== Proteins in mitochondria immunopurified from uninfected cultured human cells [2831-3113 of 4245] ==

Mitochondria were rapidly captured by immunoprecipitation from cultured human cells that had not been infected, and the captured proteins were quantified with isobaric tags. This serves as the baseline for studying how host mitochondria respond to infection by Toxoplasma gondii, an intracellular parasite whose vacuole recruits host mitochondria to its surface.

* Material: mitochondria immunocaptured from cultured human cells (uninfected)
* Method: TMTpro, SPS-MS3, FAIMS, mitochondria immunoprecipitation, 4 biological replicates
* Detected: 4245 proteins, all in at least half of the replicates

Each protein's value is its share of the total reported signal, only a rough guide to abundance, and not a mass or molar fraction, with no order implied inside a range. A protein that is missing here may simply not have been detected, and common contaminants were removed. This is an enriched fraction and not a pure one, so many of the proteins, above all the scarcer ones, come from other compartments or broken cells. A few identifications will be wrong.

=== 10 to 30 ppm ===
gene,protein,annotated in
AGA,N(4)-(beta-N-acetylglucosaminyl)-L-asparaginase,lysosome
ARHGEF39,Rho guanine nucleotide exchange factor 39,cell membrane
ARPC5L,Actin-related protein 2/3 complex subunit 5-like protein,cytoplasm and cytoskeleton
BCAP29,B-cell receptor-associated protein 29,endoplasmic reticulum
CUL4A,Cullin-4A,
DIAPH3,Protein diaphanous homolog 3,cytoplasm and nucleus
ERCC3,General transcription and DNA repair factor IIH helicase/translocase subunit XPB,nucleus
EXOSC2,Exosome complex component RRP4,cytoplasm and nucleus
FTL,Ferritin light chain,cytoplasmic vesicle and autophagosome
JRK,Jerky protein homolog,nucleus
LPGAT1,Acyl-CoA:lysophosphatidylglycerol acyltransferase 1,endoplasmic reticulum
NAA10,N-alpha-acetyltransferase 10,cytoplasm and nucleus
NCSTN,Nicastrin,membrane and cytoplasmic vesicle membrane
NFXL1,NF-X1-type zinc finger protein NFXL1,membrane
ODR4,Protein odr-4 homolog,membrane
PDZD8,PDZ domain-containing protein 8,endoplasmic reticulum
PRRC1,Protein PRRC1,Golgi and cytoplasm
RANGAP1,Ran GTPase-activating protein 1,cytoplasm and nucleus
RDH11,Retinol dehydrogenase 11,endoplasmic reticulum
RHOT1,Mitochondrial Rho GTPase 1,mitochondrion
RIOX1,Ribosomal oxygenase 1,nucleus and nucleolus
RTN3,Reticulon-3,endoplasmic reticulum and Golgi
SENP3,Sentrin-specific protease 3,nucleus and nucleolus
SLC12A7,Solute carrier family 12 member 7,cell membrane
TADA3,Transcriptional adapter 3,nucleus
TLX3,T-cell leukemia homeobox protein 3,nucleus
TM9SF1,Transmembrane 9 superfamily member 1,lysosome and cytoplasmic vesicle
TOMM34,Mitochondrial import receptor subunit TOM34,cytoplasm and mitochondrion
TXNDC9,Thioredoxin domain-containing protein 9,cytoplasm and nucleus
UTP20,Small subunit processome component 20 homolog,nucleus and nucleolus
WDR36,WD repeat-containing protein 36,nucleus and nucleolus
WDR48,WD repeat-containing protein 48,nucleus and cytoplasm
WHR1,Winged helix repair factor 1,nucleus and cytoplasm
YARS1,"Tyrosine--tRNA ligase, cytoplasmic",cytoplasm and nucleus
ZFP41,Zinc finger protein 41 homolog,nucleus

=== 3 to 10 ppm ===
gene,description,annotated in
AASDHPPT,L-aminoadipate-semialdehyde dehydrogenase-phosphopantetheinyl transferase,cytoplasm and cytosol
ABLIM1,Actin-binding LIM protein 1,cytoplasm and cytoskeleton
ACACA,Acetyl-CoA carboxylase 1,cytoplasm and cytosol
ACAT2,"Acetyl-CoA acetyltransferase, cytosolic",cytoplasm and cytosol
ADO,2-aminoethanethiol dioxygenase,
ADRM1,Proteasomal ubiquitin receptor ADRM1,cytoplasm and nucleus
AKR1A1,Aldo-keto reductase family 1 member A1,cytoplasm and cytosol
ALKBH2,DNA oxidative demethylase ALKBH2,nucleus and nucleolus
ANO6,Anoctamin-6,cell membrane
ANO8,Anoctamin-8,cell membrane
ANXA1,Annexin A1,nucleus and cytoplasm
AP2M1,AP-2 complex subunit mu,cell membrane and membrane
AP2S1,AP-2 complex subunit sigma,cell membrane and membrane
APC,Adenomatous polyposis coli protein,cell junction and adherens junction
ARF1/ARF3,ADP-ribosylation factor 1,Golgi and synapse
ARID1A,AT-rich interactive domain-containing protein 1A,nucleus
ARID1B,AT-rich interactive domain-containing protein 1B,nucleus
ARPC5,Actin-related protein 2/3 complex subunit 5,cytoplasm and cytoskeleton
ASXL1,Polycomb group protein ASXL1,nucleus
ATE1,Arginyl-tRNA--protein transferase 1,nucleus and cytoplasm
ATL2,Atlastin-2,endoplasmic reticulum
ATXN2,Ataxin-2,cytoplasm
AXIN1,Axin-1,cytoplasm and nucleus
BANP,Protein BANP,nucleus and cytoplasm
BCL2L2,Bcl-2-like protein 2,mitochondrion
BDP1,Transcription factor TFIIIB component B'' homolog,nucleus
BET1L,BET1-like protein,Golgi
BID,BH3-interacting domain death agonist,cytoplasm and mitochondrion
BLZF1,Golgin-45,Golgi and nucleus
BRK1,Protein BRICK1,cytoplasm and cytoskeleton
BRPF3,Bromodomain and PHD finger-containing protein 3,nucleus
BTF3,Transcription factor BTF3,cytoplasm and nucleus
BUB3,Mitotic checkpoint protein BUB3,nucleus and chromosome
C1orf198,Uncharacterized protein C1orf198,cytoplasm
C3,Complement C3,secreted and cell surface
C5orf24,UPF0461 protein C5orf24,
C8orf82,UPF0598 protein C8orf82,
CCDC15,Coiled-coil domain-containing protein 15,cytoplasm and cytoskeleton
CCNB2,G2/mitotic-specific cyclin-B2,
CD2AP,CD2-associated protein,cytoplasm and cytoskeleton
CD320,CD320 antigen,cell membrane
CD47,Leukocyte surface antigen CD47,cell membrane
CD99L2,CD99 antigen-like protein 2,cell membrane and cell junction
CDC26,Anaphase-promoting complex subunit CDC26,nucleus
CEBPD,CCAAT/enhancer-binding protein delta,nucleus
CEP162,Centrosomal protein of 162 kDa,cytoplasm and cytoskeleton
CEP63,Centrosomal protein of 63 kDa,cytoplasm and cytoskeleton
CFAP97,Cilia- and flagella-associated protein 97,
CHD6,Chromodomain-helicase-DNA-binding protein 6,nucleus and nucleoplasm
CHPF2,Chondroitin sulfate glucuronyltransferase,Golgi
CLMP,CXADR-like membrane protein,cell junction and tight junction
CLSPN,Claspin,nucleus
CLTA,Clathrin light chain A,cytoplasmic vesicle membrane and membrane
CLUH,Clustered mitochondria protein homolog,
CNOT1,CCR4-NOT transcription complex subunit 1,cytoplasm and p-body
COL5A2,Collagen alpha-2(V) chain,secreted and extracellular space
CPD,Carboxypeptidase D,cell membrane
CPSF7,Cleavage and polyadenylation specificity factor subunit 7,nucleus and cytoplasm
CSRP1,Cysteine and glycine-rich protein 1,nucleus
CTSZ,Cathepsin Z,lysosome
CYB5R1,NADH-cytochrome b5 reductase 1,membrane
DCTN3,Dynactin subunit 3,cytoplasm and cytoskeleton
DCTN4,Dynactin subunit 4,cytoplasm and cytoskeleton
DDAH2,Putative hydrolase DDAH2,cytoplasm and mitochondrion
DDX39B,Spliceosome RNA helicase DDX39B,nucleus and cytoplasm
DENND2B,DENN domain-containing protein 2B,cytoplasm and cell cortex
DERL1,Derlin-1,endoplasmic reticulum
DHCR7,7-dehydrocholesterol reductase,endoplasmic reticulum
DHFR,Dihydrofolate reductase,mitochondrion and cytoplasm
DMD,Dystrophin,cell membrane and sarcolemma
DNAJC4,DnaJ homolog subfamily C member 4,membrane
DRG1,Developmentally-regulated GTP-binding protein 1,nucleus and cytoplasm
E4F1,Transcription factor E4F1,nucleus and nucleoplasm
EBAG9,Receptor-binding cancer antigen expressed on SiSo cells,Golgi
EIF5B,Eukaryotic translation initiation factor 5B,cytoplasm
ELOB,Elongin-B,nucleus
EMC8,ER membrane protein complex subunit 8,endoplasmic reticulum
EMSY,BRCA2-interacting transcriptional repressor EMSY,nucleus
ENDOD1,Endonuclease domain-containing 1 protein,secreted
EPOP,Elongin BC and Polycomb repressive complex 2-associated protein,nucleus and chromosome
EXOC1,Exocyst complex component 1,midbody and midbody ring
EXOSC1,Exosome complex component CSL4,nucleus and nucleolus
FAM193A,Protein FAM193A,
FAM20B,Glycosaminoglycan xylosylkinase,Golgi
FAM50A,Protein FAM50A,nucleus
FARP1,"FERM, ARHGEF and pleckstrin domain-containing protein 1",cell membrane and synapse
FN1,Fibronectin,secreted and extracellular space
GAS1,Growth arrest-specific protein 1,cell membrane
GDF15,Growth/differentiation factor 15,secreted
GDI2,Rab GDP dissociation inhibitor beta,cytoplasm and membrane
GHDC,GH3 domain-containing protein,endoplasmic reticulum and nucleus
GIGYF2,GRB10-interacting GYF protein 2,
GLIPR2,Golgi-associated plant pathogenesis-related protein 1,Golgi
GLT8D1,Glycosyltransferase 8 domain-containing protein 1,membrane
GMEB1,Glucocorticoid modulatory element-binding protein 1,nucleus and cytoplasm
GNPTAB,N-acetylglucosamine-1-phosphotransferase subunits alpha/beta,Golgi
GOLM1,Golgi membrane protein 1,Golgi
GPAT3,Glycerol-3-phosphate acyltransferase 3,endoplasmic reticulum
GPC1,Glypican-1,cell membrane and endosome
GPS2,G protein pathway suppressor 2,nucleus and mitochondrion
GSTP1,Glutathione S-transferase P,cytoplasm and mitochondrion
GTF2IRD1,General transcription factor II-I repeat domain-containing protein 1,nucleus
HAUS1,HAUS augmin-like complex subunit 1,cytoplasm and cytoskeleton
HDDC2,5'-deoxynucleotidase HDDC2,
HEATR3,HEAT repeat-containing protein 3,
HOXC10,Homeobox protein Hox-C10,nucleus
HSPA4L,Heat shock 70 kDa protein 4L,cytoplasm and nucleus
IARS1,"Isoleucine--tRNA ligase, cytoplasmic",cytoplasm and cytosol
ILF2,Interleukin enhancer-binding factor 2,nucleus and nucleolus
INPPL1,"Phosphatidylinositol 3,4,5-trisphosphate 5-phosphatase 2",cytoplasm and cytosol
ITPRIP,"Inositol 1,4,5-trisphosphate receptor-interacting protein",cell membrane and nucleus
KDM2B,Lysine-specific demethylase 2B,nucleus and nucleolus
KIAA2013,Uncharacterized protein KIAA2013,membrane
KIF11,Kinesin-like protein KIF11,cytoplasm and cytoskeleton
KLC1,Kinesin light chain 1,cell projection and growth cone
KLF4,Krueppel-like factor 4,nucleus and cytoplasm
KPNA1,Importin subunit alpha-5,cytoplasm and nucleus
KRI1,Protein KRI1 homolog,
LAMC3,Laminin subunit gamma-3,secreted and extracellular space
LAMTOR2,Ragulator complex protein LAMTOR2,late endosome membrane and lysosome
LCLAT1,Lysocardiolipin acyltransferase 1,endoplasmic reticulum
LINC02693,Putative uncharacterized protein LINC02693,
LSM7,U6 snRNA-associated Sm-like protein LSm7,nucleus
LZTS2,Leucine zipper putative tumor suppressor 2,cytoplasm and cytoskeleton
MAP4,Microtubule-associated protein 4,cytoplasm and cytoskeleton
MAT2A,S-adenosylmethionine synthase isoform type-2,
MED21,Mediator of RNA polymerase II transcription subunit 21,nucleus
MED24,Mediator of RNA polymerase II transcription subunit 24,nucleus
MEF2D,Myocyte-specific enhancer factor 2D,nucleus
METTL18,Histidine protein methyltransferase 1 homolog,cytoplasm and cytosol
MFAP3,Microfibril-associated glycoprotein 3,cell membrane
MICA,MHC class I polypeptide-related sequence A,cell membrane and cytoplasm
MRE11,Double-strand break repair protein MRE11,nucleus and chromosome
MRPL42,Large ribosomal subunit protein mL42,mitochondrion
MSH6,DNA mismatch repair protein Msh6,nucleus and chromosome
MTERF1,"Transcription termination factor 1, mitochondrial",mitochondrion
MTF2,Metal-response element-binding transcription factor 2,nucleus
MYL9,Myosin regulatory light polypeptide 9,cytoplasm and cytoskeleton
NCBP2,Nuclear cap-binding protein subunit 2,nucleus and cytoplasm
NELFA,Negative elongation factor A,nucleus
NFIC,Nuclear factor 1 C-type,nucleus
NR1H2,Oxysterols receptor LXR-beta,nucleus
NR2F6,Nuclear receptor subfamily 2 group F member 6,nucleus
NSRP1,Nuclear speckle splicing regulatory protein 1,nucleus
NT5C,"5'(3')-deoxyribonucleotidase, cytosolic type",cytoplasm
NT5E,5'-nucleotidase,cell membrane
NUMBL,Numb-like protein,cytoplasm
NUP43,Nucleoporin Nup43,chromosome and centromere
NXT1,NTF2-related export protein 1,nucleus and cytoplasm
OARD1,ADP-ribose glycohydrolase OARD1,nucleus and nucleoplasm
OSBPL10,Oxysterol-binding protein-related protein 10,cytoplasm and cytoskeleton
OSBPL11,Oxysterol-binding protein-related protein 11,late endosome membrane and Golgi
OTUD6B,Deubiquitinase OTUD6B,
PALM,Paralemmin-1,cell membrane and cell projection
PATZ1,"POZ-, AT hook-, and zinc finger-containing protein 1",nucleus
PFDN2,Prefoldin subunit 2,nucleus and cytoplasm
PI4K2B,Phosphatidylinositol 4-kinase type 2-beta,cytoplasm and cytosol
PIGA,Phosphatidylinositol N-acetylglucosaminyltransferase subunit A,endoplasmic reticulum
PKP2,Plakophilin-2,nucleus and cell junction
PMEPA1,Protein TMEPAI,early endosome membrane and Golgi
PMF1,Polyamine-modulated factor 1,nucleus and chromosome
PNPLA6,Patatin-like phospholipase domain-containing protein 6,endoplasmic reticulum
PODXL,Podocalyxin,apical cell membrane and cell projection
POLR1C,DNA-directed RNA polymerases I and III subunit RPAC1,nucleus and nucleolus
PON2,Serum paraoxonase/arylesterase 2,membrane
PPIE,Peptidyl-prolyl cis-trans isomerase E,nucleus
PPP2R2A,Serine/threonine-protein phosphatase 2A 55 kDa regulatory subunit B alpha isoform,
PPP2R3C,Serine/threonine-protein phosphatase 2A regulatory subunit B'' subunit gamma,nucleus and cytoplasm
PRCC,Proline-rich protein PRCC,nucleus
PRXL2A,Peroxiredoxin-like 2A,cytoplasm and secreted
PSMB6,Proteasome subunit beta type-6,cytoplasm and nucleus
PSMD11,26S proteasome non-ATPase regulatory subunit 11,nucleus and cytoplasm
PUM3,Pumilio homolog 3,nucleus and nucleolus
PYGO2,Pygopus homolog 2,nucleus
RAB5IF,GEL complex subunit OPTI,endoplasmic reticulum and mitochondrion
RAB8B,Ras-related protein Rab-8B,cell membrane and cytoplasmic vesicle
RASAL2,Ras GTPase-activating protein nGAP,
RCL1,RNA 3'-terminal phosphate cyclase-like protein,nucleus and nucleolus
RCOR3,REST corepressor 3,nucleus
RGPD8,RANBP2-like and GRIP domain-containing protein 8,
RNASEH2A,Ribonuclease H2 subunit A,nucleus
RPA3,Replication protein A 14 kDa subunit,nucleus
RPP25L,Ribonuclease P protein subunit p25-like protein,nucleus
RPS6KA4,Ribosomal protein S6 kinase alpha-4,nucleus
SCARA3,Scavenger receptor class A member 3,endoplasmic reticulum and Golgi
SCLT1,Sodium channel and clathrin linker 1,cytoplasm and cytoskeleton
SEC14L1,SEC14-like protein 1,cytoplasm and Golgi
SEC16A,Protein transport protein Sec16A,endoplasmic reticulum and Golgi
SECISBP2L,Selenocysteine insertion sequence-binding protein 2-like,
SETD5,Histone-lysine N-methyltransferase SETD5,nucleus and chromosome
SGPL1,Sphingosine-1-phosphate lyase 1,endoplasmic reticulum
SHPRH,E3 ubiquitin-protein ligase SHPRH,
SIPA1L1,Signal-induced proliferation-associated 1-like protein 1,cytoplasm and cytoskeleton
SLC25A28,Mitoferrin-2,mitochondrion
SLC25A36/SLC25A33,Solute carrier family 25 member 36,mitochondrion
SLC38A10,Solute carrier family 38 member 10,membrane
SLC9A6,Sodium/hydrogen exchanger 6,endosome membrane and recycling endosome membrane
SLCO4A1,Solute carrier organic anion transporter family member 4A1,cell membrane
SLX4IP,Protein SLX4IP,
SMARCAL1,SWI/SNF-related matrix-associated actin-dependent regulator of chromatin subfamily A-like protein 1,nucleus
SMCHD1,Structural maintenance of chromosomes flexible hinge domain-containing protein 1,chromosome
SNAP25,Synaptosomal-associated protein 25,cytoplasm and perinuclear region
SNIP1,Smad nuclear-interacting protein 1,nucleus
SNRPC,U1 small nuclear ribonucleoprotein C,nucleus
SPAG5,Sperm-associated antigen 5,cytoplasm and cytoskeleton
SRP19,Signal recognition particle 19 kDa protein,cytoplasm and nucleus
SRXN1,Sulfiredoxin-1,cytoplasm
SSR3,Translocon-associated protein subunit gamma,endoplasmic reticulum
ST7/ST7L,Suppressor of tumorigenicity 7 protein,membrane
STX10,Syntaxin-10,Golgi
STX12,Syntaxin-12,endosome membrane and Golgi
STXBP1,Syntaxin-binding protein 1,cytoplasm and cytosol
SUGP1,SURP and G-patch domain-containing protein 1,nucleus
SUPT5H,Transcription elongation factor SPT5,nucleus
TAF2,Transcription initiation factor TFIID subunit 2,nucleus
TAP2,Antigen peptide transporter 2,endoplasmic reticulum
TFIP11,Tuftelin-interacting protein 11,cytoplasm and nucleus
TFPI2,Tissue factor pathway inhibitor 2,secreted
THAP11,THAP domain-containing protein 11,nucleus and cytoplasm
THOC2,THO complex subunit 2,nucleus and cytoplasm
THOC3,THO complex subunit 3,nucleus
TMEM177,Transmembrane protein 177,mitochondrion
TMEM209,Transmembrane protein 209,membrane and nucleus
TMUB1,Transmembrane and ubiquitin-like domain-containing protein 1,membrane and postsynaptic cell membrane
TOMM7,Mitochondrial import receptor subunit TOM7 homolog,mitochondrion
TOP1MT,"DNA topoisomerase I, mitochondrial",mitochondrion
TOR1B,Torsin-1B,endoplasmic reticulum and nucleus
TPD52L1,Tumor protein D53,
TRIP6,Thyroid receptor-interacting protein 6,cytoplasm and cytoskeleton
TSPYL1,Testis-specific Y-encoded-like protein 1,nucleus and nucleolus
TTC1,Tetratricopeptide repeat protein 1,
TTC13,Tetratricopeptide repeat protein 13,
TXLNG,Gamma-taxilin,nucleus and cytoplasm
UACA,Uveal autoantigen with coiled-coil domains and ankyrin repeats,nucleus and cytoplasm
UBA5,Ubiquitin-like modifier-activating enzyme 5,cytoplasm and nucleus
UBE2L3,Ubiquitin-conjugating enzyme E2 L3,nucleus and cytoplasm
UQCC4,Ubiquinol-cytochrome c reductase complex assembly factor 4,mitochondrion
UTP4,U3 small nucleolar RNA-associated protein 4 homolog,nucleus and nucleolus
UTRN,Utrophin,postsynaptic cell membrane and cytoplasm
UVSSA,UV-stimulated scaffold protein A,chromosome
VAT1,Synaptic vesicle membrane protein VAT-1 homolog,cytoplasm and mitochondrion
WAPL,Wings apart-like protein homolog,nucleus and chromosome
WASF2,Actin-binding protein WASF2,cytoplasm and cytoskeleton
YES1,Tyrosine-protein kinase Yes,cell membrane and cytoplasm
YWHAQ,14-3-3 protein theta,cytoplasm
ZBTB1,Zinc finger and BTB domain-containing protein 1,nucleus and nucleoplasm
ZNF280C,Zinc finger protein 280C,nucleus
ZNF706,Zinc finger protein 706,cytoplasm and nucleus